== Liver proteome of aged male mice on long-term five-drug polypharmacy compared with untreated controls ==

Male C57BL/6J mice were fed a combination of oxycodone (an opioid), oxybutynin (an anticholinergic), citalopram (an SSRI antidepressant), simvastatin (a cholesterol-lowering statin) and metoprolol (a beta-blocker). They received it at therapeutic doses from 12 to 26 months of age. Their livers were compared with those of age-matched mice on standard chow. Statins inhibit HMG-CoA reductase, and many drugs induce cytochrome P450 enzymes through nuclear receptors such as CAR and PXR.

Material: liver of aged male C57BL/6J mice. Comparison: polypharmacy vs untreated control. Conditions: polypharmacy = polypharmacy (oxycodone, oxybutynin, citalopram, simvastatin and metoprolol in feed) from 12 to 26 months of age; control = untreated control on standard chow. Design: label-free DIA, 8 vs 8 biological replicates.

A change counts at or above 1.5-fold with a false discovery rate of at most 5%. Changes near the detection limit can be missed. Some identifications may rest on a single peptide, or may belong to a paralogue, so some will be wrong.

Of 7564 proteins tested, 39 were higher and 28 lower in “polypharmacy” than in “control”.

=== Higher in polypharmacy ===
- Cyp2b19/Cyp2b10 – Cytochrome P450 2B19 [O55071] | 36×
- Cyp2b10 – Cytochrome P450 2B10 [P12791] | 18×
- Hmgcr – 3-hydroxy-3-methylglutaryl-coenzyme A reductase [Q01237] | 16×
- Cyp2b9/Cyp2b10 – Cytochrome P450 2B9 [P12790] | 14×
- Anxa13 – Annexin A13 [Q99JG3] | 7.7×
- Minar2 – Major intrinsically disordered NOTCH2-binding receptor 1-like homolog [Q8C4X7] | 6.8×
- Cyp2c55 – Cytochrome P450 2C55 [Q9D816] | 5.1×
- Sqle – Squalene monooxygenase [P52019] | 4.3×
- Mvk – Mevalonate kinase [Q9R008] | 3.5×
- Slc39a4 – Zinc transporter ZIP4 [Q78IQ7] | 3.4×
- Gstm3 – Glutathione S-transferase Mu 3 [P19639] | 3.2×
- Mvd – Diphosphomevalonate decarboxylase [Q99JF5] | 3.2×
- Cyp51a1 – Lanosterol 14-alpha demethylase [Q8K0C4] | 3.2×
- Dhcr7 – 7-dehydrocholesterol reductase [O88455] | 3.2×
- Cyp2a4/Cyp2a5 – Cytochrome P450 2A4 [P15392] | 3×
- Cyp2c29/Cyp2c50 – Cytochrome P450 2C29 [Q64458] | 3×
- Cyp2c38/Cyp2c29 – Cytochrome P450 2C38 [P56655] | 3×
- Cyp2a5 – Cytochrome P450 2A5 [P20852] | 2.8×
- Idi1 – Isopentenyl-diphosphate Delta-isomerase 1 [P58044] | 2.8×
- H2-Q7 – H-2 class I histocompatibility antigen, Q7 alpha chain [P14429] | 2.5×
- Tmem86b – Lysoplasmalogenase TMEM86B [Q497J1] | 2.5×
- Plbd1 – Phospholipase B-like 1 [Q8VCI0] | 2.3×
- Cyp2c39/Cyp2c29 – Cytochrome P450 2C39 [P56656] | 2.3×
- Rdh11 – Retinol dehydrogenase 11 [Q9QYF1] | 2.2×
- Fdps – Farnesyl pyrophosphate synthase [Q920E5] | 2.2×
- Cyp2c37/Cyp2c29/Cyp2c54/… – Cytochrome P450 2C37 [P56654] | 2.1×
- Abcc3 – ATP-binding cassette sub-family C member 3 [B2RX12] | 2.1×
- Nsdhl – Sterol-4-alpha-carboxylate 3-dehydrogenase, decarboxylating [Q9R1J0] | 2.1×
- Sdf4 – 45 kDa calcium-binding protein [Q61112] | 2×
- Dpysl2 – Dihydropyrimidinase-related protein 2 [O08553] | 1.9×
- Uap1l1 – UDP-N-acetylhexosamine pyrophosphorylase-like protein 1 [Q3TW96] | 1.8×
- Slc22a1 – Solute carrier family 22 member 1 [O08966] | 1.8×
- Gmds – GDP-mannose 4,6 dehydratase [Q8K0C9] | 1.8×
- Esyt2 – Extended synaptotagmin-2 [Q3TZZ7] | 1.7×
- Hycc1 – Hyccin [Q6P9N1] | 1.6×
- H2-Q10/H2-D1 – H-2 class I histocompatibility antigen, Q10 alpha chain [P01898] | 1.6×
- Eepd1 – Endonuclease/exonuclease/phosphatase family domain-containing protein 1 [Q3TGW2] | 1.6×
- Spats2 – Spermatogenesis-associated serine-rich protein 2 [Q8K1N4] | 1.6×
- Pon1 – Serum paraoxonase/arylesterase 1 [P52430] | 1.6×

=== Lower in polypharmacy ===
- Gcfc2 – Intron Large complex component GCFC2 [Q8BKT3] | 5.9×
- Ca14 – Carbonic anhydrase 14 [Q9WVT6] | 3.2×
- Mcm10 – Protein MCM10 homolog [Q0VBD2] | 2.6×
- Hal – Histidine ammonia-lyase [P35492] | 2.1×
- Nmnat3 – Nicotinamide/nicotinic acid mononucleotide adenylyltransferase 3 [Q99JR6] | 1.9×
- Kdm5a – Lysine-specific demethylase 5A [Q3UXZ9] | 1.9×
- Gls2 – Glutaminase liver isoform, mitochondrial [Q571F8] | 1.9×
- Aox3 – Aldehyde oxidase 3 [G3X982] | 1.8×
- Prodh2 – Hydroxyproline dehydrogenase [Q8VCZ9] | 1.7×
- Ftcd – Formimidoyltransferase-cyclodeaminase [Q91XD4] | 1.7×
- C8a – Complement component C8 alpha chain [Q8K182] | 1.7×
- Cbs – Cystathionine beta-synthase [Q91WT9] | 1.6×
- Amdhd1 – Probable imidazolonepropionase [Q9DBA8] | 1.6×
- Gys2 – Glycogen [starch] synthase, liver [Q8VCB3] | 1.6×
- Abat – 4-aminobutyrate aminotransferase, mitochondrial [P61922] | 1.6×
- Fbp1 – Fructose-1,6-bisphosphatase 1 [Q9QXD6] | 1.6×
- Mtarc1 – Mitochondrial amidoxime-reducing component 1 [Q9CW42] | 1.6×
- Ivd – Isovaleryl-CoA dehydrogenase, mitochondrial [Q9JHI5] | 1.6×
- Dcxr – L-xylulose reductase [Q91X52] | 1.6×
- Cps1 – Carbamoyl-phosphate synthase [ammonia], mitochondrial [Q8C196] | 1.6×
- Fabp2 – Fatty acid-binding protein, intestinal [P55050] | 1.6×
- Cox7a2l – Cytochrome c oxidase subunit 7A2-like, mitochondrial [Q61387] | 1.6×
- Acsm3 – Acyl-coenzyme A synthetase ACSM3, mitochondrial [Q3UNX5] | 1.5×
- Asl – Argininosuccinate lyase [Q91YI0] | 1.5×
- Aass – Alpha-aminoadipic semialdehyde synthase, mitochondrial [Q99K67] | 1.5×
- Scrn3 – Secernin-3 [Q3TMH2] | 1.5×
- Ggact – Gamma-glutamylaminecyclotransferase [Q923B0] | 1.5×
- Kyat1 – Kynurenine--oxoglutarate transaminase 1 [Q8BTY1] | 1.5×

The increases centre on cytochrome P450 enzymes of the Cyp2b, Cyp2c and Cyp2a families and on many cholesterol synthesis enzymes, including Hmgcr itself. This fits drug-induced P450 expression and the compensatory response to statin treatment. Among the decreases are amino acid catabolic enzymes, such as the histidine degradation enzymes Hal, Amdhd1 and Ftcd, together with Cbs, Gls2 and the urea-cycle enzymes Cps1 and Asl; because five drugs were given together, no single change can be assigned to one drug.